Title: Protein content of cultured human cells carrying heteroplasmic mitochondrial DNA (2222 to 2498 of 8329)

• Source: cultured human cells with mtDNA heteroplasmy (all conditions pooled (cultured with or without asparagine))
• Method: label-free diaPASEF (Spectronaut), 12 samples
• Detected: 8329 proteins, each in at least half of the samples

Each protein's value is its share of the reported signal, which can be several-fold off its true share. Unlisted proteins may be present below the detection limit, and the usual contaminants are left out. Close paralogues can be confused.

gene,accession,protein_name,abundance (ppm)
BZW1,Q7L1Q6,eIF5-mimic protein 2,74
MRPL50,Q8N5N7,Large ribosomal subunit protein mL50,74
TBRG4,Q969Z0,FAST kinase domain-containing protein 4,74
CRNKL1,Q9BZJ0,Crooked neck-like protein 1,74
FRMD6,Q96NE9,FERM domain-containing protein 6,74
GLIPR1,P48060,Glioma pathogenesis-related protein 1,74
OSBPL10,Q9BXB5,Oxysterol-binding protein-related protein 10,74
RASA1,P20936,Ras GTPase-activating protein 1,74
OSBP,P22059,Oxysterol-binding protein 1,74
NT5DC1,Q5TFE4,5'-nucleotidase domain-containing protein 1,74
RSL24D1,Q9UHA3,Probable ribosome biogenesis protein RLP24,74
SAE1,Q9UBE0,SUMO-activating enzyme subunit 1,74
BCS1L,Q9Y276,Mitochondrial chaperone BCS1,74
MRPS31,Q92665,Small ribosomal subunit protein mS31,74
CCDC50,Q8IVM0,Coiled-coil domain-containing protein 50,74
GOLPH3,Q9H4A6,Golgi phosphoprotein 3,74
DEGS1,O15121,Sphingolipid delta(4)-desaturase DES1,73
PAK1,Q13153,Serine/threonine-protein kinase PAK 1,73
TARS2,Q9BW92,"Threonine--tRNA ligase, mitochondrial",73
LAMP1,P11279,Lysosome-associated membrane glycoprotein 1,73
NME3,Q13232,Nucleoside diphosphate kinase 3,73
RAP1GDS1,P52306,Rap1 GTPase-GDP dissociation stimulator 1,73
C19orf25,Q9UFG5,UPF0449 protein C19orf25,73
HMGN4,O00479,High mobility group nucleosome-binding domain-containing protein 4,73
PHF6,Q8IWS0,PHD finger protein 6,73
CMC1,Q7Z7K0,COX assembly mitochondrial protein homolog,73
PREP,P48147,Prolyl endopeptidase,73
PFDN4,Q9NQP4,Prefoldin subunit 4,73
MMS19,Q96T76,MMS19 nucleotide excision repair protein homolog,73
KRI1,Q8N9T8,Protein KRI1 homolog,73
VPS35L,Q7Z3J2,VPS35 endosomal protein-sorting factor-like,73
SDF4,Q9BRK5,45 kDa calcium-binding protein,73
RPL35A,P18077,Large ribosomal subunit protein eL33,73
TENM3,Q9P273,Teneurin-3,73
NELFCD,Q8IXH7,Negative elongation factor C/D,73
PRPF38B,Q5VTL8,Pre-mRNA-splicing factor 38B,73
LGALS3BP,Q08380,Galectin-3-binding protein,73
OLA1,Q9NTK5,Obg-like ATPase 1,73
MPST,P25325,3-mercaptopyruvate sulfurtransferase,73
FAM210B,Q96KR6,"Protein FAM210B, mitochondrial",73
RBX1,P62877,E3 ubiquitin-protein ligase RBX1,73
KGD4,P82909,Alpha-ketoglutarate dehydrogenase component 4,73
QSOX2,Q6ZRP7,Sulfhydryl oxidase 2,73
NPTN,Q9Y639,Neuroplastin,73
RBM28,Q9NW13,RNA-binding protein 28,73
SAMHD1,Q9Y3Z3,Deoxynucleoside triphosphate triphosphohydrolase SAMHD1,73
TST,Q16762,Thiosulfate sulfurtransferase,73
MAP1LC3B2/MAP1LC3B,A6NCE7,Microtubule-associated protein 1 light chain 3 beta 2,72
CAB39,Q9Y376,Calcium-binding protein 39,72
CSTB,P04080,Cystatin-B,72
RAB11FIP1,Q6WKZ4,Rab11 family-interacting protein 1,72
POGZ,Q7Z3K3,Pogo transposable element with ZNF domain,72
UBR4,Q5T4S7,E3 ubiquitin-protein ligase UBR4,72
TNS3,Q68CZ2,Tensin-3,72
ARL3,P36405,ADP-ribosylation factor-like protein 3,72
RCC1L,Q96I51,RCC1-like G exchanging factor-like protein,72
CHID1,Q9BWS9,Chitinase domain-containing protein 1,72
PSMD5,Q16401,26S proteasome non-ATPase regulatory subunit 5,72
WAPL,Q7Z5K2,Wings apart-like protein homolog,72
DHRS4,Q9BTZ2,Dehydrogenase/reductase SDR family member 4,72
PAK1IP1,Q9NWT1,p21-activated protein kinase-interacting protein 1,72
KBTBD11,O94819,Kelch repeat and BTB domain-containing protein 11,72
GOPC,Q9HD26,Golgi-associated PDZ and coiled-coil motif-containing protein,72
CAV2,P51636,Caveolin-2,72
ATP6V1D,Q9Y5K8,V-type proton ATPase subunit D,72
ACP1,P24666,Low molecular weight phosphotyrosine protein phosphatase,72
SLC4A7,Q9Y6M7,Sodium bicarbonate cotransporter 3,72
AP3M1,Q9Y2T2,AP-3 complex subunit mu-1,72
TBC1D2,Q9BYX2,TBC1 domain family member 2A,72
STK39,A0A8V8TKT5,non-specific serine/threonine protein kinase,72
TTLL12,Q14166,Tubulin--tyrosine ligase-like protein 12,72
GOLGA4,C9J0Y3,Golgin A4,72
TBL3,Q12788,Transducin beta-like protein 3,72
ANKLE2,Q86XL3,Ankyrin repeat and LEM domain-containing protein 2,72
IER3IP1,Q9Y5U9,Immediate early response 3-interacting protein 1,72
EPN1,Q9Y6I3,Epsin-1,72
RNF40,O75150,E3 ubiquitin-protein ligase BRE1B,72
CLASP1,Q7Z460,CLIP-associating protein 1,71
KIDINS220,Q9ULH0,Kinase D-interacting substrate of 220 kDa,71
NEK7,Q8TDX7,Serine/threonine-protein kinase Nek7,71
ERLEC1,Q96DZ1,Endoplasmic reticulum lectin 1,71
ATP6V0A2,Q9Y487,V-type proton ATPase 116 kDa subunit a 2,71
PALS2,Q9NZW5,Protein PALS2,71
NUP88,Q99567,Nuclear pore complex protein Nup88,71
PHLDB1,Q86UU1,Pleckstrin homology-like domain family B member 1,71
EBP,Q15125,"3-beta-hydroxysteroid-Delta(8),Delta(7)-isomerase",71
SCRN1,Q12765,Secernin-1,71
GGCX,P38435,Vitamin K-dependent gamma-carboxylase,71
PFDN5,Q99471,Prefoldin subunit 5,71
HUWE1,Q7Z6Z7,E3 ubiquitin-protein ligase HUWE1,71
ALDH6A1,Q02252,"Methylmalonate-semialdehyde/malonate-semialdehyde dehydrogenase [acylating], mitochondrial",71
KDSR,Q06136,3-ketodihydrosphingosine reductase,71
GAPVD1,Q14C86,GTPase-activating protein and VPS9 domain-containing protein 1,71
URM1,Q9BTM9,Ubiquitin-related modifier 1,71
NAGK,Q9UJ70,N-acetyl-D-glucosamine kinase,71
HNRNPH2,P55795,Heterogeneous nuclear ribonucleoprotein H2,71
EIF2D,P41214,Eukaryotic translation initiation factor 2D,71
PEDS1-UBE2V1,I3L0A0,HCG2044781,71
STX18,Q9P2W9,Syntaxin-18,71
ADGRG1,Q9Y653,Adhesion G-protein coupled receptor G1,71
CORO1B,Q9BR76,Coronin-1B,71
CRTAP,O75718,Cartilage-associated protein,71
CNPY3,Q9BT09,Protein canopy homolog 3,71
VAC14,Q08AM6,Protein VAC14 homolog,71
ATXN10,Q9UBB4,Ataxin-10,71
EIF2B1,Q14232,Translation initiation factor eIF2B subunit alpha,71
SACS,Q9NZJ4,Sacsin,71
SOD2,P04179,"Superoxide dismutase [Mn], mitochondrial",71
ENDOG,Q14249,"Endonuclease G, mitochondrial",71
FYTTD1,Q96QD9,UAP56-interacting factor,71
CLASP2,A0A804HJG7,Cytoplasmic linker associated protein 2,71
ERC1,Q8IUD2,ELKS/Rab6-interacting/CAST family member 1,71
UBE2Z,Q9H832,Ubiquitin-conjugating enzyme E2 Z,71
DECR2,Q9NUI1,"Peroxisomal 2,4-dienoyl-CoA reductase [(3E)-enoyl-CoA-producing]",71
FOSL2,P15408,Fos-related antigen 2,70
HARS2,P49590,"Histidine--tRNA ligase, mitochondrial",70
FKBP11,Q9NYL4,Peptidyl-prolyl cis-trans isomerase FKBP11,70
ICAM1,P05362,Intercellular adhesion molecule 1,70
POP1,Q99575,Ribonucleases P/MRP protein subunit POP1,70
EHMT2,Q96KQ7,Histone-lysine N-methyltransferase EHMT2,70
ROCK2,O75116,Rho-associated protein kinase 2,70
SNX2,O60749,Sorting nexin-2,70
PTPRE,P23469,Receptor-type tyrosine-protein phosphatase epsilon,70
SHCBP1,A8K7Z9,"SHC SH2-domain binding protein 1, isoform CRA_a",70
PIGT,Q969N2,GPI-anchor transamidase component PIGT,70
HEATR3,Q7Z4Q2,HEAT repeat-containing protein 3,70
PPIG,Q13427,Peptidyl-prolyl cis-trans isomerase G,70
RELA,Q04206,Transcription factor p65,70
CDC42EP1,Q00587,Cdc42 effector protein 1,70
SRPK2,P78362,SRSF protein kinase 2,70
RAB11FIP5,A0A1B0GTL5,RAB11 family interacting protein 5,70
VPS4B,O75351,Vacuolar protein sorting-associated protein 4B,70
AKAP8,O43823,A-kinase anchor protein 8,70
TBC1D23,Q9NUY8,TBC1 domain family member 23,70
COX17,Q14061,Cytochrome c oxidase copper chaperone,70
MPDZ,O75970,Multiple PDZ domain protein,70
SYNE1,Q8NF91,Nesprin-1,69
BMP2K,Q9NSY1,BMP-2-inducible protein kinase,69
NAT14,Q8WUY8,Probable N-acetyltransferase 14,69
PABPC4,Q13310,Polyadenylate-binding protein 4,69
FADS1,O60427,Acyl-CoA (8-3)-desaturase,69
PTPRB,P23467,Receptor-type tyrosine-protein phosphatase beta,69
CLPP,Q16740,"ATP-dependent Clp protease proteolytic subunit, mitochondrial",69
MGAT1,P26572,"Alpha-1,3-mannosyl-glycoprotein 2-beta-N-acetylglucosaminyltransferase",69
ARMCX3,Q9UH62,Armadillo repeat-containing X-linked protein 3,69
TIMMDC1,Q9NPL8,"Complex I assembly factor TIMMDC1, mitochondrial",69
SMN1,Q16637,Survival motor neuron protein,69
KIF1C,O43896,Kinesin-like protein KIF1C,69
PDCD4,Q53EL6,Programmed cell death protein 4,69
LAP3,P28838,Cytosol aminopeptidase,69
MRPS28,Q9Y2Q9,Small ribosomal subunit protein bS1m,69
CNTNAP1,P78357,Contactin-associated protein 1,69
ZNF598,H3BPG6,RING-type E3 ubiquitin transferase,69
IGFBP3,P17936,Insulin-like growth factor-binding protein 3,69
HDGFL3,Q9Y3E1,Hepatoma-derived growth factor-related protein 3,69
RRP8,O43159,Ribosomal RNA-processing protein 8,69
EEF1E1,O43324,Eukaryotic translation elongation factor 1 epsilon-1,69
TRMT10C,Q7L0Y3,tRNA methyltransferase 10 homolog C,69
UACA,Q9BZF9,Uveal autoantigen with coiled-coil domains and ankyrin repeats,69
COPS2,P61201,COP9 signalosome complex subunit 2,69
DMAP1,Q9NPF5,DNA methyltransferase 1-associated protein 1,69
ME1,P48163,NADP-dependent malic enzyme,69
CRAT,P43155,Carnitine O-acetyltransferase,69
KIRREL1,Q96J84,Kin of IRRE-like protein 1,69
PAK4,O96013,Serine/threonine-protein kinase PAK 4,69
DCBLD2,Q96PD2,"Discoidin, CUB and LCCL domain-containing protein 2",68
MYO1E,Q12965,Unconventional myosin-Ie,68
SAP30BP,Q9UHR5,SAP30-binding protein,68
CLIP4,Q8N3C7,CAP-Gly domain-containing linker protein 4,68
WFS1,O76024,Wolframin,68
POLR1G,O15446,DNA-directed RNA polymerase I subunit RPA34,68
CHAMP1,Q96JM3,Chromosome alignment-maintaining phosphoprotein 1,68
BLVRA,P53004,Biliverdin reductase A,68
DHODH,Q02127,"Dihydroorotate dehydrogenase (quinone), mitochondrial",68
IRF2BPL,Q9H1B7,Probable E3 ubiquitin-protein ligase IRF2BPL,68
SLC27A4,Q6P1M0,Long-chain fatty acid transport protein 4,68
NEDD4L,Q96PU5,E3 ubiquitin-protein ligase NEDD4-like,68
MTRES1,Q9P0P8,Mitochondrial transcription rescue factor 1,68
TNFRSF11B,O00300,Tumor necrosis factor receptor superfamily member 11B,68
PIG60,A8YXX5,Cell proliferation-inducing protein 60,68
BLMH,Q13867,Bleomycin hydrolase,68
RP2,O75695,Protein XRP2,68
MIER1,Q8N108,Mesoderm induction early response protein 1,68
MRM3,Q9HC36,"rRNA methyltransferase 3, mitochondrial",68
ADSL,P30566,Adenylosuccinate lyase,68
KPNA6,O60684,Importin subunit alpha-7,68
RHBDD2,Q6NTF9,Rhomboid domain-containing protein 2,68
AATF,Q9NY61,Protein AATF,68
NAGLU,P54802,Alpha-N-acetylglucosaminidase,68
BPNT1,O95861,"3'(2'),5'-bisphosphate nucleotidase 1",68
ATP6V0A1,Q93050,V-type proton ATPase 116 kDa subunit a 1,68
UBFD1,O14562,Ubiquitin domain-containing protein UBFD1,68
JUND,P17535,Transcription factor JunD,68
GRN,P28799,Progranulin,68
MED15,Q96RN5,Mediator of RNA polymerase II transcription subunit 15,67
HIGD1A,Q9Y241,"HIG1 domain family member 1A, mitochondrial",67
MPG,P29372,DNA-3-methyladenine glycosylase,67
FDFT1,P37268,Squalene synthase,67
HSPA2,P54652,Heat shock-related 70 kDa protein 2,67
A8KA74,A8KA74,cDNA FLJ76065,67
EIF2B2,P49770,Translation initiation factor eIF2B subunit beta,67
RANBP3,Q9H6Z4,Ran-binding protein 3,67
TMEM237,Q96Q45,Transmembrane protein 237,67
ATP13A3,A0A2R8Y635,Polyamine-transporting ATPase 13A3,67
ABI1,Q8IZP0,Abl interactor 1,67
NUP50,Q9UKX7,Nuclear pore complex protein Nup50,67
NIBAN1,Q9BZQ8,Protein Niban 1,67
RAB3GAP1,Q15042,Rab3 GTPase-activating protein catalytic subunit,67
SIN3A,Q96ST3,Paired amphipathic helix protein Sin3a,67
PEF1,Q9UBV8,Peflin,67
DHX8,Q14562,ATP-dependent RNA helicase DHX8,67
CMAS,Q8NFW8,N-acylneuraminate cytidylyltransferase,67
PSMA3,P25788,Proteasome subunit alpha type-3,67
DOCK7,Q96N67,Dedicator of cytokinesis protein 7,67
ENPP4,Q9Y6X5,Bis(5'-adenosyl)-triphosphatase ENPP4,67
PARVB,Q9HBI1,Beta-parvin,67
SEC24A,O95486,Protein transport protein Sec24A,67
PTGR1,Q14914,Prostaglandin reductase 1,67
NPHP3,Q7Z494,Nephrocystin-3,67
GPRC5A,Q8NFJ5,Retinoic acid-induced protein 3,67
JUNB,P17275,Transcription factor JunB,67
ACO1,P21399,Cytoplasmic aconitate hydratase,67
PITPNB,P48739,Phosphatidylinositol transfer protein beta isoform,67
WTAP,Q15007,Pre-mRNA-splicing regulator WTAP,67
SDC2,P34741,Syndecan-2,67
HSPA1L,P34931,Heat shock 70 kDa protein 1-like,66
RFC4,P35249,Replication factor C subunit 4,66
SLC35B2,Q8TB61,Adenosine 3'-phospho 5'-phosphosulfate transporter 1,66
SCAMP4,Q969E2,Secretory carrier-associated membrane protein 4,66
SLC12A2,P55011,Solute carrier family 12 member 2,66
MRPS25,P82663,Small ribosomal subunit protein mS25,66
PBRM1,Q86U86,Protein polybromo-1,66
MRPL19,P49406,Large ribosomal subunit protein bL19m,66
B4DX43,B4DX43,"cDNA FLJ52980, highly similar to CD166 antigen",66
PGM2,Q96G03,Phosphopentomutase,66
MEPCE,Q7L2J0,7SK snRNA methylphosphate capping enzyme,66
TJP2,Q9UDY2,Tight junction protein 2,66
MAP4K4,O95819,Mitogen-activated protein kinase kinase kinase kinase 4,66
MTOR,P42345,Serine/threonine-protein kinase mTOR,66
LMF2,Q9BU23,Lipase maturation factor 2,66
CDC23,Q9UJX2,Cell division cycle protein 23 homolog,66
RBBP5,Q15291,Retinoblastoma-binding protein 5,66
ARID1A,O14497,AT-rich interactive domain-containing protein 1A,66
ADNP,Q9H2P0,Activity-dependent neuroprotector homeobox protein,66
MTMR9,Q96QG7,Myotubularin-related protein 9,66
L3HYPDH,Q96EM0,Trans-3-hydroxy-L-proline dehydratase,66
PPWD1,Q96BP3,Peptidylprolyl isomerase domain and WD repeat-containing protein 1,66
KIF2A,O00139,Kinesin-like protein KIF2A,65
PRKAA1,Q13131,5'-AMP-activated protein kinase catalytic subunit alpha-1,65
BACC1,Q8IXM2,BPTF-associated chromatin complex component 1,65
ELMO2,Q96JJ3,Engulfment and cell motility protein 2,65
HOOK3,Q86VS8,Protein Hook homolog 3,65
PKP2,Q99959,Plakophilin-2,65
EIF2B4,Q9UI10,Translation initiation factor eIF2B subunit delta,65
MRPS18A,Q9NVS2,Large ribosomal subunit protein mL66,65
VRK2,Q86Y07,Serine/threonine-protein kinase VRK2,65
ADAM9,Q13443,Disintegrin and metalloproteinase domain-containing protein 9,65
MRPS11,P82912,Small ribosomal subunit protein uS11m,65
C0LQF2,C0LQF2,deoxyribonuclease II,65
B4DI69,B4DI69,"cDNA FLJ59893, highly similar to Dickkopf-related protein 3",65
DPY30,Q9C005,Protein dpy-30 homolog,65
STBD1,O95210,Starch-binding domain-containing protein 1,65
MRPS5,P82675,Small ribosomal subunit protein uS5m,65
PLA2G15,Q8NCC3,Lysosomal phospholipase A and acyltransferase,65
AIMP2,Q13155,Aminoacyl tRNA synthase complex-interacting multifunctional protein 2,65
LYN,Q6NUK7,Tyrosine-protein kinase,65
PCCA,P05165,"Propionyl-CoA carboxylase alpha chain, mitochondrial",65
UTP6,Q9NYH9,U3 small nucleolar RNA-associated protein 6 homolog,65
ANLN,Q9NQW6,Anillin,65
GBF1,Q92538,Golgi-specific brefeldin A-resistance guanine nucleotide exchange factor 1,65
SMU1,Q2TAY7,WD40 repeat-containing protein SMU1,65
STX4,Q12846,Syntaxin-4,65
NENF,Q9UMX5,Neudesin,65
BABAM2,Q9NXR7,BRISC and BRCA1-A complex member 2,65
NOC4L,Q9BVI4,Nucleolar complex protein 4 homolog,65
MBOAT2,Q6ZWT7,Membrane-bound glycerophospholipid O-acyltransferase 2,65
UTP20,O75691,Small subunit processome component 20 homolog,65